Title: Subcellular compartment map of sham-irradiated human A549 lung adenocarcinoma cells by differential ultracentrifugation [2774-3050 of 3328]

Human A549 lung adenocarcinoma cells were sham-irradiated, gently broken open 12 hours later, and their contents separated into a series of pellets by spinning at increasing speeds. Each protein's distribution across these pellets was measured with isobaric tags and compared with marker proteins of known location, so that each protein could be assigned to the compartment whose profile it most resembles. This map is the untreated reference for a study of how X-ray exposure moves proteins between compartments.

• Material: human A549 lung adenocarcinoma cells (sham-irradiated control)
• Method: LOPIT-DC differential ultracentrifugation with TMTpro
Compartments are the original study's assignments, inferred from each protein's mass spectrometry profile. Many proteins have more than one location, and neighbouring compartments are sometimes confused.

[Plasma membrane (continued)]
gene name	protein	note
OCC1	Overexpressed in colon carcinoma 1 protein	
ORAI1	Calcium release-activated calcium channel protein 1	
OSBPL10	Oxysterol-binding protein-related protein 10	UniProt's location: cytoplasm and cytoskeleton
OSBPL3	Oxysterol-binding protein-related protein 3	
PARD6B	Partitioning defective 6 homolog beta	
PHLDA3	Pleckstrin homology-like domain family A member 3	UniProt's location: cytoplasm and membrane
PI4KA	Phosphatidylinositol 4-kinase alpha	
PIGG	GPI ethanolamine phosphate transferase 2, catalytic subunit	UniProt's location: endoplasmic reticulum
PKN2	Serine/threonine-protein kinase N2	
PLAU	Urokinase-type plasminogen activator	
PLCD1	1-phosphatidylinositol 4,5-bisphosphate phosphodiesterase delta-1	
PLCD3	1-phosphatidylinositol 4,5-bisphosphate phosphodiesterase delta-3	
PLD1	Phospholipase D1	UniProt's location: cytoplasm and perinuclear region
PLP2	Proteolipid protein 2	
PLPP2	Phospholipid phosphatase 2	
PLPP3	Phospholipid phosphatase 3	
PLSCR1	Phospholipid scramblase 1	
PLSCR3	Phospholipid scramblase 3	UniProt's location: mitochondrion and nucleus
PLXNB2	Plexin-B2	
PODXL	Podocalyxin	
POFUT2	GDP-fucose protein O-fucosyltransferase 2	UniProt's location: endoplasmic reticulum and Golgi
PPP1R16A	Protein phosphatase 1 regulatory subunit 16A	
PRAF2	PRA1 family protein 2	UniProt's location: endosome membrane
PRNP	Major prion protein	
PROCR	Endothelial protein C receptor	
PROSER2	Proline and serine-rich protein 2	
PROSER3	Proline and serine-rich protein 3	UniProt's location: cytoplasm and cytoskeleton
PSD3	PH and SEC7 domain-containing protein 3	
PSEN1	Presenilin-1	
PTP4A1	Protein tyrosine phosphatase type IVA 1	
PTPN2	Tyrosine-protein phosphatase non-receptor type 2	
PTPRA	Receptor-type tyrosine-protein phosphatase alpha	
PTPRF	Receptor-type tyrosine-protein phosphatase F	
PTPRJ	Receptor-type tyrosine-protein phosphatase eta	
PTPRK	Receptor-type tyrosine-protein phosphatase kappa	
PTPRM	Receptor-type tyrosine-protein phosphatase mu	
PVR	Poliovirus receptor	
QSOX1	Sulfhydryl oxidase 1	
RAB10	Ras-related protein Rab-10	UniProt's location: cytoplasmic vesicle membrane and Golgi
RAB11A	Ras-related protein Rab-11A	
RAB11B	Ras-related protein Rab-11B	UniProt's location: recycling endosome membrane and cytoplasmic vesicle
RAB13	Ras-related protein Rab-13	
RAB15	Ras-related protein Rab-15	
RAB1A	Ras-related protein Rab-1A	UniProt's location: Golgi and endoplasmic reticulum
RAB1B	Ras-related protein Rab-1B	UniProt's location: cytoplasm and membrane
RAB23	Ras-related protein Rab-23	
RAB27B	Ras-related protein Rab-27B	
RAB2A	Ras-related protein Rab-2A	UniProt's location: endoplasmic reticulum and melanosome
RAB35	Ras-related protein Rab-35	
RABL3	Rab-like protein 3	
RAC1	Ras-related C3 botulinum toxin substrate 1	
RALA	Ras-related protein Ral-A	
RALB	Ras-related protein Ral-B	
RAP1A	Ras-related protein Rap-1A	
RAP1B	Ras-related protein Rap-1b	
RAP2A	Ras-related protein Rap-2a	UniProt's location: midbody and cell projection
RAP2B	Ras-related protein Rap-2b	UniProt's location: recycling endosome membrane
RAP2C	Ras-related protein Rap-2c	UniProt's location: cytoplasm and recycling endosome membrane
RDH10	Retinol dehydrogenase 10	UniProt's location: microsome membrane and endoplasmic reticulum
RECK	Reversion-inducing cysteine-rich protein with Kazal motifs	
RELL1	RELT-like protein 1	
RFTN1	Raftlin	
RGS17	Regulator of G-protein signaling 17	
RHBDF1	Inactive rhomboid protein 1	UniProt's location: endoplasmic reticulum and Golgi
RHBDF2	Inactive rhomboid protein 2	
RHOB	Rho-related GTP-binding protein RhoB	
RHOF	Rho-related GTP-binding protein RhoF	
RHOG	Rho-related GTP-binding protein RhoG	
RHOQ	Rho-related GTP-binding protein RhoQ	
RNF121	E3 ubiquitin ligase RNF121	UniProt's location: endoplasmic reticulum
ROBO1	Roundabout homolog 1	
RP2	Protein XRP2	
RRAS	Ras-related protein R-Ras	
RRAS2	Ras-related protein R-Ras2	
RSPRY1	RING finger and SPRY domain-containing protein 1	
RTN4RL2	Reticulon-4 receptor-like 2	
S100A10	Protein S100-A10	
SARAF	Store-operated calcium entry-associated regulatory factor	UniProt's location: endoplasmic reticulum
SDF4	45 kDa calcium-binding protein	
SEMA4C	Semaphorin-4C	UniProt's location: postsynaptic density membrane and cytoplasmic vesicle
SHANK2	SH3 and multiple ankyrin repeat domains protein 2	
SIRPA	Tyrosine-protein phosphatase non-receptor type substrate 1	
SLC12A9	Solute carrier family 12 member 9	
SLC16A1	Monocarboxylate transporter 1	
SLC16A3	Monocarboxylate transporter 4	
SLC1A4	Neutral amino acid transporter A	
SLC1A5	Neutral amino acid transporter B(0)	
SLC23A2	Solute carrier family 23 member 2	
SLC26A2	Sulfate transporter	
SLC29A1	Equilibrative nucleoside transporter 1	
SLC2A1	Solute carrier family 2, facilitated glucose transporter member 1	
SLC30A1	Proton-coupled zinc antiporter SLC30A1	
SLC35F2	Solute carrier family 35 member F2	
SLC38A2	Sodium-coupled neutral amino acid symporter 2	
SLC39A10	Zinc transporter ZIP10	
SLC39A11	Zinc transporter ZIP11	
SLC39A14	Metal cation symporter ZIP14	
SLC39A6	Zinc transporter ZIP6	
SLC44A1	Choline transporter-like protein 1	
SLC47A1	Multidrug and toxin extrusion protein 1	
SLC5A6	Sodium-dependent multivitamin transporter	
SLC6A6	Sodium- and chloride-dependent taurine transporter	
SLC7A1	High affinity cationic amino acid transporter 1	
SLC7A5	Large neutral amino acids transporter small subunit 1	
SLIT3	Slit homolog 3 protein	
SLMAP	Sarcolemmal membrane-associated protein	
SMAP2	Stromal membrane-associated protein 2	UniProt's location: cytoplasm
SMOC1	SPARC-related modular calcium-binding protein 1	
SNAP23	Synaptosomal-associated protein 23	
SNAP25	Synaptosomal-associated protein 25	
SNX13	Sorting nexin-13	UniProt's location: early endosome membrane
SNX17	Sorting nexin-17	UniProt's location: cytoplasm and early endosome
SPP1	Osteopontin	
SQLE	Squalene monooxygenase	UniProt's location: microsome membrane and endoplasmic reticulum
SRC	Proto-oncogene tyrosine-protein kinase Src	
SRGAP2	SLIT-ROBO Rho GTPase-activating protein 2	
ST3GAL5	Lactosylceramide alpha-2,3-sialyltransferase	UniProt's location: Golgi
STAM	Signal transducing adapter molecule 1	UniProt's location: cytoplasm and early endosome membrane
STAM2	Signal transducing adapter molecule 2	UniProt's location: cytoplasm and early endosome membrane
STEAP3	Metalloreductase STEAP3	UniProt's location: endosome membrane
STOM	Stomatin	
STRA6	Receptor for retinol uptake STRA6	
STX2	Syntaxin-2	
STX3	Syntaxin-3	
STX4	Syntaxin-4	
STXBP1	Syntaxin-binding protein 1	UniProt's location: cytoplasm and cytosol
STXBP2	Syntaxin-binding protein 2	
STXBP3	Syntaxin-binding protein 3	
SUSD2	Sushi domain-containing protein 2	
SVIP	Small VCP/p97-interacting protein	
SYT1	Synaptotagmin-1	UniProt's location: cytoplasmic vesicle and secretory vesicle membrane
TBC1D10B	TBC1 domain family member 10B	
TFPI	Tissue factor pathway inhibitor	
THBD	Thrombomodulin	
THSD7A	Thrombospondin type-1 domain-containing protein 7A	
TIMP2	Metalloproteinase inhibitor 2	
TLN2	Talin-2	
TMED1	Transmembrane emp24 domain-containing protein 1	
TMEM259	Membralin	UniProt's location: endoplasmic reticulum
TMEM30A	Cell cycle control protein 50A	
TMEM59	Transmembrane protein 59	
TNFRSF10A	Tumor necrosis factor receptor superfamily member 10A	
TNFRSF10B	Tumor necrosis factor receptor superfamily member 10B	
TNFRSF10D	Tumor necrosis factor receptor superfamily member 10D	
TNS4	Tensin-4	
TOM1L1	TOM1-like protein 1	UniProt's location: Golgi and endosome membrane
TPBG	Trophoblast glycoprotein	
TSPAN6	Tetraspanin-6	
TTC7A	Tetratricopeptide repeat protein 7A	
TYK2	Non-receptor tyrosine-protein kinase TYK2	
USP6NL	USP6 N-terminal-like protein	UniProt's location: Golgi and cytoplasmic vesicle
VKORC1	Vitamin K epoxide reductase complex subunit 1	UniProt's location: endoplasmic reticulum
VPS35L	VPS35 endosomal protein-sorting factor-like	
VPS37B	Vacuolar protein sorting-associated protein 37B	UniProt's location: late endosome membrane
VPS39	Vam6/Vps39-like protein	UniProt's location: cytoplasm and lysosome
WWOX	WW domain-containing oxidoreductase	UniProt's location: cytoplasm and nucleus
XPR1	Solute carrier family 53 member 1	
YES1	Tyrosine-protein kinase Yes	
YIPF6	Protein YIPF6	UniProt's location: Golgi
ZDHHC5	Palmitoyltransferase ZDHHC5	

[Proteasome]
gene	protein name	note
ADRM1	Proteasomal ubiquitin receptor ADRM1	
AIMP1	Aminoacyl tRNA synthase complex-interacting multifunctional protein 1	
AIMP2	Aminoacyl tRNA synthase complex-interacting multifunctional protein 2	
ALDH16A1	Aldehyde dehydrogenase family 16 member A1	
BUD23	18S rRNA (guanine-N(7))-methyltransferase	
CAD	Multifunctional protein CAD	
CCT2	T-complex protein 1 subunit beta	
CCT3	T-complex protein 1 subunit gamma	
CCT4	T-complex protein 1 subunit delta	
CCT5	T-complex protein 1 subunit epsilon	
CCT6A	T-complex protein 1 subunit zeta	
CCT7	T-complex protein 1 subunit eta	
CCT8	T-complex protein 1 subunit theta	
DARS1	Aspartate--tRNA ligase, cytoplasmic	
DERA	Deoxyribose-phosphate aldolase	
ECPAS	Proteasome adapter and scaffold protein ECM29	
EEF1E1	Eukaryotic translation elongation factor 1 epsilon-1	
EIF1AX	Eukaryotic translation initiation factor 1A, X-chromosomal	
EIF1AY	Eukaryotic translation initiation factor 1A, Y-chromosomal	
EIF3B	Eukaryotic translation initiation factor 3 subunit B	
EIF3D	Eukaryotic translation initiation factor 3 subunit D	
EIF3F	Eukaryotic translation initiation factor 3 subunit F	
EIF3J	Eukaryotic translation initiation factor 3 subunit J	
EIF3K	Eukaryotic translation initiation factor 3 subunit K	
EIF3L	Eukaryotic translation initiation factor 3 subunit L	
EIF3M	Eukaryotic translation initiation factor 3 subunit M	
IARS1	Isoleucine--tRNA ligase, cytoplasmic	
KARS1	Lysine--tRNA ligase	
LRRC47	Leucine-rich repeat-containing protein 47	
LTV1	Protein LTV1 homolog	
MAF1	Repressor of RNA polymerase III transcription MAF1 homolog	
MARS1	Methionine--tRNA ligase, cytoplasmic	
NEMF	Ribosome quality control complex subunit NEMF	
NOB1	RNA-binding protein NOB1	UniProt's location: nucleus
OTUD6B	Deubiquitinase OTUD6B	
PDAP1	28 kDa heat- and acid-stable phosphoprotein	
PDCD4	Programmed cell death protein 4	
POLR3B	DNA-directed RNA polymerase III subunit RPC2	
PRPS1	Ribose-phosphate pyrophosphokinase 1	
PRPS2	Ribose-phosphate pyrophosphokinase 2	
PRPSAP1	Phosphoribosyl pyrophosphate synthase-associated protein 1	
PRPSAP2	Phosphoribosyl pyrophosphate synthase-associated protein 2	
PSMA1	Proteasome subunit alpha type-1	
PSMA2	Proteasome subunit alpha type-2	
PSMA3	Proteasome subunit alpha type-3	
PSMA4	Proteasome subunit alpha type-4	
PSMA5	Proteasome subunit alpha type-5	
PSMA6	Proteasome subunit alpha type-6	
PSMA7	Proteasome subunit alpha type-7	
PSMB1	Proteasome subunit beta type-1	
PSMB2	Proteasome subunit beta type-2	
PSMB3	Proteasome subunit beta type-3	
PSMB4	Proteasome subunit beta type-4	
PSMB5	Proteasome subunit beta type-5	
PSMB6	Proteasome subunit beta type-6	
PSMB7	Proteasome subunit beta type-7	
PSMB9	Proteasome subunit beta type-9	
PSMC1	26S proteasome regulatory subunit 4	
PSMC2	26S proteasome regulatory subunit 7	
PSMC3	26S proteasome regulatory subunit 6A	
PSMC4	26S proteasome regulatory subunit 6B	
PSMC5	26S proteasome regulatory subunit 8	
PSMC6	26S proteasome regulatory subunit 10B	
PSMD1	26S proteasome non-ATPase regulatory subunit 1	
PSMD11	26S proteasome non-ATPase regulatory subunit 11	
PSMD12	26S proteasome non-ATPase regulatory subunit 12	
PSMD13	26S proteasome non-ATPase regulatory subunit 13	
PSMD14	26S proteasome non-ATPase regulatory subunit 14	
PSMD2	26S proteasome non-ATPase regulatory subunit 2	
PSMD3	26S proteasome non-ATPase regulatory subunit 3	
PSMD4	26S proteasome non-ATPase regulatory subunit 4	
PSMD6	26S proteasome non-ATPase regulatory subunit 6	
PSMD7	26S proteasome non-ATPase regulatory subunit 7	
PSMD8	26S proteasome non-ATPase regulatory subunit 8	
PSME1	Proteasome activator complex subunit 1	
PSME2	Proteasome activator complex subunit 2	
PSME4	Proteasome activator complex subunit 4	
RIOK1	Serine/threonine-protein kinase RIO1	
RIOK2	Serine/threonine-protein kinase RIO2	
TCP1	T-complex protein 1 subunit alpha	
TSR1	Pre-rRNA-processing protein TSR1 homolog	UniProt's location: nucleus and nucleolus
TXNDC9	Thioredoxin domain-containing protein 9	
TXNL1	Thioredoxin-like protein 1	
UCHL5	Ubiquitin carboxyl-terminal hydrolase isozyme L5	
USP14	Ubiquitin carboxyl-terminal hydrolase 14	
ZFAND5	AN1-type zinc finger protein 5	

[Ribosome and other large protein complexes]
gene name	description	note
ABCF2	ATP-binding cassette sub-family F member 2	
AFG2A	ATPase family gene 2 protein homolog A	
AGTRAP	Type-1 angiotensin II receptor-associated protein	
ANKHD1	Ankyrin repeat and KH domain-containing protein 1	
ANKRD17	Ankyrin repeat domain-containing protein 17	
ANKZF1	tRNA endonuclease ANKZF1	
ARHGEF2	Rho guanine nucleotide exchange factor 2	
ARHGEF40	Rho guanine nucleotide exchange factor 40	
ASAP1	Arf-GAP with SH3 domain, ANK repeat and PH domain-containing protein 1	
ASAP2	Arf-GAP with SH3 domain, ANK repeat and PH domain-containing protein 2	
AVEN	Cell death regulator Aven	UniProt's location: endomembrane system
BTF3	Transcription factor BTF3	
BZW1	eIF5-mimic protein 2	
BZW2	eIF5-mimic protein 1	
C17orf75	Protein Njmu-R1	
C19orf53	Leydig cell tumor 10 kDa protein homolog	
C8orf33	UPF0488 protein C8orf33	
CAMK2D	Calcium/calmodulin-dependent protein kinase type II subunit delta	UniProt's location: cell membrane and sarcolemma
CAMK2G	Calcium/calmodulin-dependent protein kinase type II subunit gamma	UniProt's location: sarcoplasmic reticulum membrane
CAMSAP2	Calmodulin-regulated spectrin-associated protein 2	
CASC3	Protein CASC3	
CCDC124	Coiled-coil domain-containing protein 124	
CCDC9	Coiled-coil domain-containing protein 9	
CCNK	Cyclin-K	UniProt's location: nucleus
CCNT1	Cyclin-T1	UniProt's location: nucleus
CD2AP	CD2-associated protein	
CDK12	Cyclin-dependent kinase 12	UniProt's location: nucleus
CEP170	Centrosomal protein of 170 kDa	
CEP350	Centrosome-associated protein 350	
CHLSN	Protein cholesin	UniProt's location: secreted
CKAP5	Cytoskeleton-associated protein 5	